Drosophila melanogaster Dmel\CG3984 (Uncharacterized protein)

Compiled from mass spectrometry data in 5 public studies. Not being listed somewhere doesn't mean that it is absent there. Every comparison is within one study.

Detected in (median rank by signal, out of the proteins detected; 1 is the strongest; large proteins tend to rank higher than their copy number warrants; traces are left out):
- larva	no. 1200 of 5000 (1 study)
- midgut	no. 820 of 1900 (2 studies, 550 to 1100)

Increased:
- indirect flight muscles of adult Drosophila melanogaster; salm knockdown vs wild type: 1.9-fold (n=2)
- Drosophila melanogaster prepupae; Lsp2 knockdown vs control: 3.7-fold (n=6)

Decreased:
- dissected guts of adult male Drosophila melanogaster; P. entomophila infection (16 h) vs uninfected: 3.7-fold (n=5)
- dissected guts of adult female Drosophila melanogaster; P. entomophila infection (16 h) vs uninfected: 17-fold (n=5)